PG 20:4_20:4

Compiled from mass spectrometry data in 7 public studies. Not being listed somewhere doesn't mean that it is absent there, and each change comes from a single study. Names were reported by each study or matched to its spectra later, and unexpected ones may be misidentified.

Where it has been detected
- basal ganglia (Mus musculus)  2 studies
- cerebellum (Mus musculus)  2 studies
- cerebral cortex (Mus musculus)  2 studies
- hippocampus (Mus musculus)  2 studies
- hypothalamus (Mus musculus)  2 studies
- medulla (Mus musculus)  2 studies
- midbrain (Mus musculus)  2 studies
- olfactory bulb (Mus musculus)  2 studies
- pons (Mus musculus)  2 studies
- thalamus (Mus musculus)  2 studies
- aortic valve (Homo sapiens)  1 study
- lung (Mus musculus)  1 study
- lung (Mus musculus with Mycobacterium tuberculosis)  1 study
- inguinal adipose tissue (Mus musculus)  1 study
- perigonadal adipose tissue (Mus musculus)  1 study
- bone marrow-derived macrophages (Mus musculus)  1 study

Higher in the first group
- 16 weeks vs 3 weeks old, in cerebellum of male and female C57BL/6NCrl mice: 1.8-fold (n=16)
- 16 weeks vs 3 weeks old, in cerebral cortex of male and female C57BL/6NCrl mice: 1.6-fold (n=16)
- 4 weeks after Mycobacterium tuberculosis infection vs uninfected, in lung of adult female BALB/c mice: 1.7-fold (n=6)
- 12 weeks after Mycobacterium tuberculosis infection vs uninfected, in lung of adult female BALB/c mice: 2.1-fold (n=5)

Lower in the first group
- lauric acid-rich diet vs normal chow, both with vehicle, in plasma of female mice with experimental autoimmune encephalomyelitis: 2.7-fold (n=9)
- LPS plus IFNγ vs untreated, in bone marrow-derived macrophages from mice: 7-fold (n=4)